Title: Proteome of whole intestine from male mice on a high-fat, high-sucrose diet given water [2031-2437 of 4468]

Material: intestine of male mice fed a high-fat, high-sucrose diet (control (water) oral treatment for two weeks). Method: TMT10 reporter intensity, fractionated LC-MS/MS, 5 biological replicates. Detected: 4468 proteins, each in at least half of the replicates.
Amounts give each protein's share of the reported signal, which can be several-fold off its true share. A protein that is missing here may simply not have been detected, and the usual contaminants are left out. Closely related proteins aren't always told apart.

2031. Ghitm, Growth hormone-inducible transmembrane protein [91 ppm]
2032. Rpl34, Large ribosomal subunit protein eL34 [91 ppm]
2033. Mybpc2, Myosin-binding protein C, fast-type [91 ppm]
2034. Aldoc, Fructose-bisphosphate aldolase C [91 ppm]
2035. Nln, Neurolysin, mitochondrial [91 ppm]
2036. Bet1, BET1 homolog [91 ppm]
2037. Shroom3, Protein Shroom3 [91 ppm]
2038. Kpna4, Importin subunit alpha-3 [91 ppm]
2039. Kras, GTPase KRas [91 ppm]
2040. Unc45a, Protein unc-45 homolog A [91 ppm]
2041. Ppp1r12b, Protein phosphatase 1 regulatory subunit 12B [91 ppm]
2042. Prkg2, cGMP-dependent protein kinase [91 ppm]
2043. Gosr2, Golgi SNAP receptor complex member 2 [91 ppm]
2044. Tmem214, Transmembrane protein 214 [91 ppm]
2045. Ddx39b, Spliceosome RNA helicase Ddx39b [91 ppm]
2046. Git1, ARF GTPase-activating protein GIT1 [91 ppm]
2047. Ripk3, Receptor-interacting serine/threonine-protein kinase 3 [90 ppm]
2048. Clps, Colipase [90 ppm]
2049. Triobp, TRIO and F-actin-binding protein [90 ppm]
2050. Tcaf2, TRPM8 channel-associated factor 2 [90 ppm]
2051. Ap2a1, AP-2 complex subunit alpha-1 [90 ppm]
2052. Trim25, E3 ubiquitin/ISG15 ligase TRIM25 [90 ppm]
2053. Slc35a3, UDP-N-acetylglucosamine transporter [90 ppm]
2054. Pfkl, ATP-dependent 6-phosphofructokinase, liver type [90 ppm]
2055. Vps26a, Vacuolar protein sorting-associated protein 26A [90 ppm]
2056. Rfk, Riboflavin kinase [90 ppm]
2057. Atp6v0d1, V-type proton ATPase subunit d 1 [90 ppm]
2058. Cdk5, Cyclin-dependent kinase 5 [90 ppm]
2059. Uchl5, Ubiquitin carboxyl-terminal hydrolase isozyme L5 [90 ppm]
2060. Cd9, CD9 antigen [90 ppm]
2061. Sltm, SAFB-like transcription modulator [90 ppm]
2062. Dcps, m7GpppX diphosphatase [90 ppm]
2063. Cdhr5, Cadherin-related family member 5 [90 ppm]
2064. Ubtf, Nucleolar transcription factor 1 [89 ppm]
2065. Pfdn5, Prefoldin subunit 5 [89 ppm]
2066. Fau, Ubiquitin-like FUBI-ribosomal protein eS30 fusion protein [89 ppm]
2067. BC048507, Dynein light chain [89 ppm]
2068. Ptk2, Non-specific protein-tyrosine kinase [89 ppm]
2069. Rps6ka3, Non-specific serine/threonine protein kinase [89 ppm]
2070. Npepl1, Probable aminopeptidase NPEPL1 [89 ppm]
2071. Specc1, Cytospin-B [89 ppm]
2072. Umps, Uridine 5'-monophosphate synthase [89 ppm]
2073. Mrpl37, Large ribosomal subunit protein mL37 [89 ppm]
2074. Znf706, Zinc finger protein 706 [89 ppm]
2075. Exoc3l4, Exocyst complex component 3-like protein 4 [89 ppm]
2076. Fxr1, RNA-binding protein FXR1 [88 ppm]
2077. Abr, Active breakpoint cluster region-related protein [88 ppm]
2078. Ighg3, Immunoglobulin heavy constant gamma 3 [88 ppm]
2079. Mapre3, Microtubule-associated protein RP/EB family member 3 [88 ppm]
2080. Smpd2, Sphingomyelin phosphodiesterase 2 [88 ppm]
2081. Metap1, Methionine aminopeptidase 1 [88 ppm]
2082. Asrgl1, Isoaspartyl peptidase/L-asparaginase [88 ppm]
2083. Blmh, Bleomycin hydrolase [88 ppm]
2084. Lyve1, Lymphatic vessel endothelial hyaluronic acid receptor 1 [88 ppm]
2085. Stt3a, Dolichyl-diphosphooligosaccharide--protein glycosyltransferase subunit STT3A [88 ppm]
2086. Cyp4f14, Leukotriene-B4 omega-hydroxylase 3 [88 ppm]
2087. Lyn, Tyrosine-protein kinase Lyn [87 ppm]
2088. Rtn4, Reticulon-4 [87 ppm]
2089. Pex1, Peroxisomal ATPase PEX1 [87 ppm]
2090. Snf8, Vacuolar-sorting protein SNF8 [87 ppm]
2091. Pcbp2, Poly(rC)-binding protein 2 [87 ppm]
2092. Gsta3, Glutathione S-transferase A3 [87 ppm]
2093. Thoc2, THO complex subunit 2 [87 ppm]
2094. Golga1, Golgin subfamily A member 1 [87 ppm]
2095. Pym1, Partner of Y14 and mago [87 ppm]
2096. Rbm39, RNA-binding protein 39 [86 ppm]
2097. Stk4, Serine/threonine-protein kinase 4 [86 ppm]
2098. Entpd5, Ectonucleoside triphosphate diphosphohydrolase 5 [86 ppm]
2099. Nudt3, Diphosphoinositol polyphosphate phosphohydrolase 1 [86 ppm]
2100. Q91WE4, UPF0729 protein C18orf32 homolog [86 ppm]
2101. Bcl2l13, Bcl-2-like protein 13 [86 ppm]
2102. Cyp4b1, Cytochrome P450 4B1 [86 ppm]
2103. Cpsf7, Cleavage and polyadenylation specificity factor subunit 7 [86 ppm]
2104. Gpx1, Glutathione peroxidase 1 [86 ppm]
2105. Pafah2, Platelet-activating factor acetylhydrolase 2, cytoplasmic [85 ppm]
2106. Ogt, UDP-N-acetylglucosamine--peptide N-acetylglucosaminyltransferase 110 kDa subunit [85 ppm]
2107. Psat1, Phosphoserine aminotransferase [85 ppm]
2108. Dda1, DET1- and DDB1-associated protein 1 [85 ppm]
2109. Pes1, Pescadillo homolog [85 ppm]
2110. Tsfm, Elongation factor Ts, mitochondrial [85 ppm]
2111. Cnnm4, Metal transporter CNNM4 [85 ppm]
2112. Mrps6, Small ribosomal subunit protein bS6m [85 ppm]
2113. Trip10, Cdc42-interacting protein 4 [85 ppm]
2114. Prrc2a, Protein PRRC2A [85 ppm]
2115. Taok3, Serine/threonine-protein kinase TAO3 [85 ppm]
2116. Stoml2, Stomatin-like protein 2, mitochondrial [85 ppm]
2117. Pcsk5, Proprotein convertase subtilisin/kexin type 5 [85 ppm]
2118. Uba6, Ubiquitin-like modifier-activating enzyme 6 [85 ppm]
2119. Osgep, Probable tRNA N6-adenosine threonylcarbamoyltransferase [85 ppm]
2120. Pnp, Purine nucleoside phosphorylase [85 ppm]
2121. Cdkn2aip, CDKN2A-interacting protein [85 ppm]
2122. Snrpa, U1 small nuclear ribonucleoprotein A [84 ppm]
2123. Ubap2, Ubiquitin-associated protein 2 [84 ppm]
2124. Cggbp1, CGG triplet repeat-binding protein 1 [84 ppm]
2125. Smu1, WD40 repeat-containing protein SMU1 [84 ppm]
2126. Hsd3b3, 3 beta-hydroxysteroid dehydrogenase/Delta 5-->4-isomerase type 3 [84 ppm]
2127. Sdsl, Serine dehydratase-like [84 ppm]
2128. Sp1, Transcription factor Sp1 [84 ppm]
2129. Sumo2, Small ubiquitin-related modifier 2 [84 ppm]
2130. Acox3, Peroxisomal acyl-coenzyme A oxidase 3 [84 ppm]
2131. Tbc1d13, TBC1 domain family member 13 [84 ppm]
2132. Srsf2, Serine/arginine-rich splicing factor 2 [84 ppm]
2133. Nmral1, NmrA-like family domain-containing protein 1 [84 ppm]
2134. Arf3, ADP-ribosylation factor 3 [83 ppm]
2135. Sf3a3, Splicing factor 3A subunit 3 [83 ppm]
2136. Lhpp, Phospholysine phosphohistidine inorganic pyrophosphate phosphatase [83 ppm]
2137. Eps15l1, Epidermal growth factor receptor substrate 15-like 1 [83 ppm]
2138. Ksr1, Kinase suppressor of Ras 1 [83 ppm]
2139. Ldlr, Low-density lipoprotein receptor [83 ppm]
2140. Fam50a, Protein FAM50A [83 ppm]
2141. Mptx2, Pentaxin [83 ppm]
2142. Tha1, L-threonine aldolase [83 ppm]
2143. Mcm5, DNA replication licensing factor MCM5 [83 ppm]
2144. Plcg2, 1-phosphatidylinositol 4,5-bisphosphate phosphodiesterase gamma-2 [83 ppm]
2145. Sult2b1, Sulfotransferase 2B1 [82 ppm]
2146. Pals2, Protein PALS2 [82 ppm]
2147. Mt-Cyb, Cytochrome b [82 ppm]
2148. Copz1, Coatomer subunit zeta-1 [82 ppm]
2149. Mcm7, DNA replication licensing factor MCM7 [82 ppm]
2150. Hook1, Protein Hook homolog 1 [82 ppm]
2151. Gdi1, Rab GDP dissociation inhibitor alpha [82 ppm]
2152. Sub1, Activated RNA polymerase II transcriptional coactivator p15 [82 ppm]
2153. Gpx2, Glutathione peroxidase 2 [82 ppm]
2154. Lrrc40, Leucine-rich repeat-containing protein 40 [81 ppm]
2155. P06330, Ig heavy chain V region AC38 205.12 [81 ppm]
2156. Snx3, Sorting nexin-3 [81 ppm]
2157. Nedd8, Ubiquitin-like protein NEDD8 [81 ppm]
2158. Gde1, Glycerophosphodiester phosphodiesterase 1 [81 ppm]
2159. Ccdc51, Mitochondrial potassium channel [81 ppm]
2160. Pkn1, Serine/threonine-protein kinase N1 [81 ppm]
2161. Cpd, Carboxypeptidase D [81 ppm]
2162. Son, Protein SON [81 ppm]
2163. Cask, Peripheral plasma membrane protein CASK [81 ppm]
2164. Pgam5, Serine/threonine-protein phosphatase PGAM5, mitochondrial [81 ppm]
2165. Gatd1, Glutamine amidotransferase-like class 1 domain-containing protein 1 [81 ppm]
2166. Gnai3, Guanine nucleotide-binding protein G(i) subunit alpha-3 [81 ppm]
2167. Hccs, Holocytochrome c-type synthase [80 ppm]
2168. Mri1, Methylthioribose-1-phosphate isomerase [80 ppm]
2169. Pygl, Glycogen phosphorylase, liver form [80 ppm]
2170. Fus, RNA-binding protein FUS [80 ppm]
2171. Rab5b, Ras-related protein Rab-5B [80 ppm]
2172. Nemf, Ribosome quality control complex subunit NEMF [80 ppm]
2173. Ppm1b, Protein-serine/threonine phosphatase [80 ppm]
2174. Elac2, ElaC homolog protein 2 [80 ppm]
2175. Chchd4, Mitochondrial intermembrane space import and assembly protein 40 [80 ppm]
2176. Rps26, Small ribosomal subunit protein eS26 [80 ppm]
2177. H2-T3, H-2 class I histocompatibility antigen, TLA(B) alpha chain [79 ppm]
2178. Cnn3, Calponin-3 [79 ppm]
2179. Parp3, Protein mono-ADP-ribosyltransferase PARP3 [79 ppm]
2180. Itgb2, Integrin beta [79 ppm]
2181. Man2b1, Lysosomal alpha-mannosidase [79 ppm]
2182. Qrich1, Glutamine-rich protein 1 [79 ppm]
2183. Eml1, Echinoderm microtubule-associated protein-like 1 [79 ppm]
2184. Ripk1, Receptor-interacting serine/threonine-protein kinase 1 [79 ppm]
2185. Fmo4, Dimethylaniline monooxygenase [N-oxide-forming] 4 [79 ppm]
2186. Nif3l1, NIF3-like protein 1 [79 ppm]
2187. Skic2, Superkiller complex protein 2 [79 ppm]
2188. Rcl1, RNA 3'-terminal phosphate cyclase-like protein [79 ppm]
2189. Gbp2, Guanylate-binding protein 2 [79 ppm]
2190. Mrps27, Small ribosomal subunit protein mS27 [78 ppm]
2191. Slc25a45, Solute carrier family 25 member 45 [78 ppm]
2192. Gclc, Glutamate--cysteine ligase catalytic subunit [78 ppm]
2193. Mob2, MOB kinase activator 2 [78 ppm]
2194. Srpk1, SRSF protein kinase 1 [78 ppm]
2195. Acap2, Arf-GAP with coiled-coil, ANK repeat and PH domain-containing protein 2 [78 ppm]
2196. Rbm6, RNA-binding motif protein 6 [78 ppm]
2197. Deptor, DEP domain-containing mTOR-interacting protein [78 ppm]
2198. Pdcd5, Programmed cell death protein 5 [78 ppm]
2199. Ppp4r3a, Serine/threonine-protein phosphatase 4 regulatory subunit 3A [78 ppm]
2200. Oga, Protein O-GlcNAcase [78 ppm]
2201. H1-0, Histone H1.0 [78 ppm]
2202. Cryab, Alpha-crystallin B chain [77 ppm]
2203. Iba57, Iron-sulfur cluster assembly factor IBA57, mitochondrial [77 ppm]
2204. Eif3e, Eukaryotic translation initiation factor 3 subunit E [77 ppm]
2205. Parp14, Protein mono-ADP-ribosyltransferase PARP14 [77 ppm]
2206. Mavs, Mitochondrial antiviral-signaling protein [77 ppm]
2207. Ppih, Peptidyl-prolyl cis-trans isomerase [77 ppm]
2208. C4b, Complement C4-B [77 ppm]
2209. Otub1, Ubiquitin thioesterase OTUB1 [77 ppm]
2210. Eif2b2, Translation initiation factor eIF2B subunit beta [77 ppm]
2211. Uqcr10, Cytochrome b-c1 complex subunit 9 [77 ppm]
2212. Brox, BRO1 domain-containing protein BROX [77 ppm]
2213. Ddx19a, ATP-dependent RNA helicase DDX19A [77 ppm]
2214. Abcb7, Iron-sulfur clusters transporter ABCB7, mitochondrial [77 ppm]
2215. Eif2b5, Translation initiation factor eIF2B subunit epsilon [77 ppm]
2216. Arhgef1, Rho guanine nucleotide exchange factor 1 [77 ppm]
2217. Arih1, E3 ubiquitin-protein ligase ARIH1 [77 ppm]
2218. Prkar1a, cAMP-dependent protein kinase type I-alpha regulatory subunit [77 ppm]
2219. Fcsk, L-fucose kinase [77 ppm]
2220. Rpl27a, Large ribosomal subunit protein uL15 [76 ppm]
2221. Emc2, ER membrane protein complex subunit 2 [76 ppm]
2222. Srr, Serine racemase [76 ppm]
2223. Ces1e, Carboxylic ester hydrolase [76 ppm]
2224. Tmem205, Transmembrane protein 205 [76 ppm]
2225. Ndufb9, NADH dehydrogenase [ubiquinone] 1 beta subcomplex subunit 9 [76 ppm]
2226. Abcd1, ATP-binding cassette sub-family D member 1 [76 ppm]
2227. Jpt2, Jupiter microtubule associated homolog 2 [76 ppm]
2228. Vip, Vasoactive intestinal peptide [76 ppm]
2229. Samm50, Sorting and assembly machinery component 50 homolog [76 ppm]
2230. Lgals9, Galectin-9 [76 ppm]
2231. Stim1, Stromal interaction molecule 1 [76 ppm]
2232. Septin4, Septin-4 [76 ppm]
2233. Mrps12, Small ribosomal subunit protein uS12m [75 ppm]
2234. Tax1bp1, Tax1-binding protein 1 homolog [75 ppm]
2235. Uchl1, Ubiquitin carboxyl-terminal hydrolase isozyme L1 [75 ppm]
2236. Eif2s3y, Eukaryotic translation initiation factor 2 subunit 3, Y-linked [75 ppm]
2237. Zfp638, Zinc finger protein 638 [75 ppm]
2238. Ighg2c, Immunoglobulin heavy constant gamma 2C [75 ppm]
2239. Hp1bp3, Heterochromatin protein 1-binding protein 3 [75 ppm]
2240. Mrps28, Small ribosomal subunit protein bS1m [75 ppm]
2241. Actr10, Actin-related protein 10 [75 ppm]
2242. Map7d1, MAP7 domain-containing protein 1 [75 ppm]
2243. Ppp1r14a, Protein phosphatase 1 regulatory subunit 14A [75 ppm]
2244. Sorbs2, Sorbin and SH3 domain-containing protein 2 [75 ppm]
2245. Mcts1, Malignant T-cell-amplified sequence 1 [75 ppm]
2246. Coq6, Ubiquinone biosynthesis monooxygenase COQ6, mitochondrial [75 ppm]
2247. Papln, Papilin [74 ppm]
2248. Mrps23, Small ribosomal subunit protein mS23 [74 ppm]
2249. Timm8a1, Mitochondrial import inner membrane translocase subunit Tim8 A [74 ppm]
2250. Cers6, Ceramide synthase 6 [74 ppm]
2251. Polr2h, DNA-directed RNA polymerases I, II, and III subunit RPABC3 [74 ppm]
2252. Dhrs7, Dehydrogenase/reductase SDR family member 7 [74 ppm]
2253. Golga5, Golgin subfamily A member 5 [74 ppm]
2254. Tollip, Toll-interacting protein [74 ppm]
2255. Acyp1, Acylphosphatase [74 ppm]
2256. Hm13, Signal peptide peptidase [74 ppm]
2257. Pde4dip, Myomegalin [74 ppm]
2258. Hsd17b2, Estradiol 17-beta-dehydrogenase 2 [74 ppm]
2259. Cdk5rap3, CDK5 regulatory subunit-associated protein 3 [74 ppm]
2260. Slc16a1, Monocarboxylate transporter 1 [74 ppm]
2261. Eefsec, Selenocysteine-specific elongation factor [74 ppm]
2262. Rtn3, Reticulon-3 [74 ppm]
2263. Csnk1d, Casein kinase I isoform delta [73 ppm]
2264. Hypk, Huntingtin-interacting protein K [73 ppm]
2265. Cybb, NADPH oxidase 2 [73 ppm]
2266. Bcar1, Breast cancer anti-estrogen resistance protein 1 [73 ppm]
2267. Rras2, Ras-related protein R-Ras2 [73 ppm]
2268. Mcee, Methylmalonyl-CoA epimerase, mitochondrial [73 ppm]
2269. Spcs3, Signal peptidase complex subunit 3 [73 ppm]
2270. Nck2, Cytoplasmic protein NCK2 [73 ppm]
2271. Cul4b, Cullin-4B [73 ppm]
2272. Inpp5d, Phosphatidylinositol 3,4,5-trisphosphate 5-phosphatase 1 [73 ppm]
2273. Itih5, Inter-alpha-trypsin inhibitor heavy chain H5 [73 ppm]
2274. Letmd1, LETM1 domain-containing protein 1 [73 ppm]
2275. Mrpl3, Large ribosomal subunit protein uL3m [73 ppm]
2276. Nudt5, ADP-sugar pyrophosphatase [73 ppm]
2277. Pon3, Serum paraoxonase/lactonase 3 [73 ppm]
2278. Serping1, Plasma protease C1 inhibitor [73 ppm]
2279. Ociad2, OCIA domain-containing protein 2 [72 ppm]
2280. Fkbp15, FK506-binding protein 15 [72 ppm]
2281. Chmp1b1, Charged multivesicular body protein 1B1 [72 ppm]
2282. Gfus, GDP-L-fucose synthase [72 ppm]
2283. Rsl1d1, Ribosomal L1 domain-containing protein 1 [72 ppm]
2284. U2af1, Splicing factor U2AF 35 kDa subunit [72 ppm]
2285. Fblim1, Filamin-binding LIM protein 1 [72 ppm]
2286. Smarcc1, SWI/SNF complex subunit SMARCC1 [72 ppm]
2287. Abcf3, ATP-binding cassette sub-family F member 3 [72 ppm]
2288. Asph, Aspartyl/asparaginyl beta-hydroxylase [72 ppm]
2289. Itga1, Integrin alpha-1 [72 ppm]
2290. Lman2, Vesicular integral-membrane protein VIP36 [72 ppm]
2291. Lpin2, Phosphatidate phosphatase LPIN2 [72 ppm]
2292. Cyp4f13, Cytochrome P450, family 4, subfamily f, polypeptide 13 [72 ppm]
2293. Sdf2l1, Stromal cell-derived factor 2-like protein 1 [71 ppm]
2294. Ndufb3, NADH dehydrogenase [ubiquinone] 1 beta subcomplex subunit 3 [71 ppm]
2295. Arhgef2, Guanine nucleotide exchange factor H1 [71 ppm]
2296. Mrtfb, Myocardin-related transcription factor B [71 ppm]
2297. Smap1, Stromal membrane-associated protein 1 [71 ppm]
2298. Fen1, Flap endonuclease 1 [71 ppm]
2299. Cbs, Cystathionine beta-synthase [71 ppm]
2300. Mtdh, Protein LYRIC [71 ppm]
2301. Erh, Enhancer of rudimentary homolog [71 ppm]
2302. Sphk2, Sphingosine kinase 2 [71 ppm]
2303. Gmfb, Glia maturation factor beta [71 ppm]
2304. Isca1, Iron-sulfur cluster assembly 1 homolog, mitochondrial [71 ppm]
2305. Cpa2, Carboxypeptidase A2 [71 ppm]
2306. Ccdc124, Coiled-coil domain-containing protein 124 [71 ppm]
2307. Xylb, Xylulose kinase [71 ppm]
2308. Optn, Optineurin [71 ppm]
2309. Dtd1, D-aminoacyl-tRNA deacylase 1 [71 ppm]
2310. Prrc1, Protein PRRC1 [71 ppm]
2311. Pak1, Serine/threonine-protein kinase PAK 1 [71 ppm]
2312. Rbm12, RNA-binding protein 12 [71 ppm]
2313. Psme3ip1, PSME3-interacting protein [70 ppm]
2314. Mrps16, Small ribosomal subunit protein bS16m [70 ppm]
2315. Yipf3, Protein YIPF3 [70 ppm]
2316. Tm9sf1, Transmembrane 9 superfamily member [70 ppm]
2317. Bhmt, Betaine--homocysteine S-methyltransferase 1 [70 ppm]
2318. Ugt2b5, UDP-glucuronosyltransferase [70 ppm]
2319. Ppwd1, Peptidylprolyl isomerase domain and WD repeat-containing protein 1 [69 ppm]
2320. Ctr9, RNA polymerase-associated protein CTR9 homolog [69 ppm]
2321. Scg2, Secretogranin-2 [69 ppm]
2322. Flad1, FAD synthase [69 ppm]
2323. Dtymk, Thymidylate kinase [69 ppm]
2324. Gak, Cyclin-G-associated kinase [69 ppm]
2325. Ap3d1, AP-3 complex subunit delta-1 [69 ppm]
2326. Ybx3, Y-box-binding protein 3 [69 ppm]
2327. Lmtk2, Serine/threonine-protein kinase LMTK2 [69 ppm]
2328. Dennd2d, DENN domain-containing protein 2D [69 ppm]
2329. Fahd2a, Oxaloacetate tautomerase Fahd2a, mitochondrial [69 ppm]
2330. Rufy3, Protein RUFY3 [69 ppm]
2331. Asah1, Acid ceramidase [69 ppm]
2332. Rbks, Ribokinase [69 ppm]
2333. Fth1, Ferritin heavy chain [69 ppm]
2334. Oxnad1, Oxidoreductase NAD-binding domain-containing protein 1 [69 ppm]
2335. Kpna6, Importin subunit alpha [68 ppm]
2336. Lemd2, LEM domain-containing protein 2 [68 ppm]
2337. Spint1, Kunitz-type protease inhibitor 1 [68 ppm]
2338. Sumo1, Small ubiquitin-related modifier 1 [68 ppm]
2339. Galnt4, Polypeptide N-acetylgalactosaminyltransferase 4 [68 ppm]
2340. Faf1, FAS-associated factor 1 [68 ppm]
2341. Pdcl3, Phosducin-like protein 3 [68 ppm]
2342. Vps18, Vacuolar protein sorting-associated protein 18 homolog [68 ppm]
2343. Fam98a, Protein FAM98A [68 ppm]
2344. Galk1, Galactokinase [68 ppm]
2345. Nmt1, Glycylpeptide N-tetradecanoyltransferase 1 [68 ppm]
2346. Map2k3, Dual specificity mitogen-activated protein kinase kinase 3 [68 ppm]
2347. Dock8, Dedicator of cytokinesis protein 8 [68 ppm]
2348. Rhot2, Mitochondrial Rho GTPase 2 [68 ppm]
2349. B4galt1, Beta-1,4-galactosyltransferase 1 [68 ppm]
2350. Sae1, SUMO-activating enzyme subunit 1 [68 ppm]
2351. Ddah2, Putative hydrolase DDAH2 [68 ppm]
2352. Defa34, Defensin, alpha, 34 [68 ppm]
2353. Pef1, Peflin [68 ppm]
2354. Rcc1, Regulator of chromosome condensation [68 ppm]
2355. Bag2, BAG family molecular chaperone regulator 2 [68 ppm]
2356. Dlg3, Disks large homolog 3 [68 ppm]
2357. Dnaja3, DnaJ homolog subfamily A member 3, mitochondrial [67 ppm]
2358. Gstz1, Maleylacetoacetate isomerase [67 ppm]
2359. Rnf5, E3 ubiquitin-protein ligase RNF5 [67 ppm]
2360. Irf3, Interferon regulatory factor 3 [67 ppm]
2361. Cyp2c68, Cytochrome P450, family 2, subfamily c, polypeptide 68 [67 ppm]
2362. Prkra, Interferon-inducible double-stranded RNA-dependent protein kinase activator A [67 ppm]
2363. Ank2, Ankyrin-2 [67 ppm]
2364. Ilf2, Interleukin enhancer-binding factor 2 [67 ppm]
2365. Emd, Emerin [67 ppm]
2366. Akap7, A-kinase anchor protein 7 isoform gamma [67 ppm]
2367. Rabgap1, Rab GTPase-activating protein 1 [67 ppm]
2368. Chchd2, Coiled-coil-helix-coiled-coil-helix domain-containing protein 2 [67 ppm]
2369. Rsf1, Remodeling and spacing factor 1 [67 ppm]
2370. Itih1, Inter-alpha-trypsin inhibitor heavy chain H1 [67 ppm]
2371. Ttc4, Tetratricopeptide repeat protein 4 [67 ppm]
2372. Phpt1, 14 kDa phosphohistidine phosphatase [67 ppm]
2373. Itih4, Inter alpha-trypsin inhibitor, heavy chain 4 [67 ppm]
2374. Txnl1, Thioredoxin-like protein 1 [67 ppm]
2375. Aspn, Asporin [67 ppm]
2376. Slc4a1, Band 3 anion transport protein [67 ppm]
2377. Fgg, Fibrinogen gamma chain [67 ppm]
2378. Hectd1, E3 ubiquitin-protein ligase HECTD1 [67 ppm]
2379. Gucy2c, Guanylyl cyclase C [67 ppm]
2380. Flvcr1, Choline/ethanolamine transporter FLVCR1 [66 ppm]
2381. Kdm3b, Lysine-specific demethylase 3B [66 ppm]
2382. Ndufaf4, NADH dehydrogenase [ubiquinone] 1 alpha subcomplex assembly factor 4 [66 ppm]
2383. Pin4, Peptidyl-prolyl cis-trans isomerase NIMA-interacting 4 [66 ppm]
2384. Osbpl9, Oxysterol-binding protein [66 ppm]
2385. Alad, Delta-aminolevulinic acid dehydratase [66 ppm]
2386. Rad23a, UV excision repair protein RAD23 homolog A [66 ppm]
2387. Stk38, Serine/threonine-protein kinase 38 [66 ppm]
2388. Slc25a12, Electrogenic aspartate/glutamate antiporter SLC25A12, mitochondrial [66 ppm]
2389. Hrg, Histidine-rich glycoprotein [66 ppm]
2390. Sf1, Splicing factor 1 [66 ppm]
2391. Apex1, DNA repair nuclease/redox regulator APEX1 [66 ppm]
2392. Fnbp1, Formin-binding protein 1 [66 ppm]
2393. Pfdn6, Prefoldin subunit 6 [66 ppm]
2394. Ccdc9, Coiled-coil domain-containing protein 9 [66 ppm]
2395. Rras, Ras-related protein R-Ras [66 ppm]
2396. Map3k2, Mitogen-activated protein kinase kinase kinase 2 [66 ppm]
2397. Napa, Alpha-soluble NSF attachment protein [66 ppm]
2398. Fuca2, Plasma alpha-L-fucosidase [65 ppm]
2399. Gng12, Guanine nucleotide-binding protein subunit gamma [65 ppm]
2400. Tspan8, Tetraspanin-8 [65 ppm]
2401. Slc16a3, Monocarboxylate transporter 4 [65 ppm]
2402. Prkaa1, Acetyl-CoA carboxylase kinase [65 ppm]
2403. Ace, Angiotensin-converting enzyme [65 ppm]
2404. Coasy, Bifunctional coenzyme A synthase [65 ppm]
2405. Cgref1, Cell growth regulator with EF hand domain protein 1 [65 ppm]
2406. Fam234a, Protein FAM234A [65 ppm]
2407. Usp19, Ubiquitin carboxyl-terminal hydrolase 19 [65 ppm]
2408. Uba5, Ubiquitin-like modifier-activating enzyme 5 [65 ppm]
2409. Pcsk1n, ProSAAS [65 ppm]
2410. Sntb2, Beta-2-syntrophin [65 ppm]
2411. Timm9, Mitochondrial import inner membrane translocase subunit Tim9 [65 ppm]
2412. Phlpp2, PH domain leucine-rich repeat-containing protein phosphatase 2 [65 ppm]
2413. Pik3c2a, Phosphatidylinositol 4-phosphate 3-kinase C2 domain-containing subunit alpha [65 ppm]
2414. Rnf114, E3 ubiquitin-protein ligase RNF114 [65 ppm]
2415. Acot13, Acyl-coenzyme A thioesterase 13 [65 ppm]
2416. Mgat1, Alpha-1,3-mannosyl-glycoprotein 2-beta-N-acetylglucosaminyltransferase [65 ppm]
2417. Ssbp1, Single-stranded DNA-binding protein, mitochondrial [64 ppm]
2418. Ube2j1, Ubiquitin-conjugating enzyme E2 J1 [64 ppm]
2419. Brd4, Bromodomain-containing protein 4 [64 ppm]
2420. RtcA, RNA 3'-terminal phosphate cyclase [64 ppm]
2421. Emc10, ER membrane protein complex subunit 10 [64 ppm]
2422. Uaca, Uveal autoantigen with coiled-coil domains and ankyrin repeats [64 ppm]
2423. Tap1, Antigen peptide transporter 1 [64 ppm]
2424. Myh10, Myosin-10 [64 ppm]
2425. Clip1, CAP-Gly domain-containing linker protein 1 [64 ppm]
2426. Gnas, Guanine nucleotide-binding protein G(s) subunit alpha isoforms short [64 ppm]
2427. Irf2bp2, Interferon regulatory factor 2-binding protein 2 [64 ppm]
2428. Mapk9, Mitogen-activated protein kinase 9 [64 ppm]
2429. Gopc, Golgi-associated PDZ and coiled-coil motif-containing protein [64 ppm]
2430. Dennd4c, DENN domain-containing protein 4C [64 ppm]
2431. Stard10, START domain-containing protein 10 [64 ppm]
2432. Nipsnap3b, Protein NipSnap homolog 3B [63 ppm]
2433. Tppp, Tubulin polymerization-promoting protein [63 ppm]
2434. Rbm15, RNA-binding protein 15 [63 ppm]
2435. Ciapin1, Anamorsin [63 ppm]
2436. Ankhd1, Ankyrin repeat and KH domain-containing 1 [63 ppm]
2437. Cd74, H-2 class II histocompatibility antigen gamma chain [63 ppm]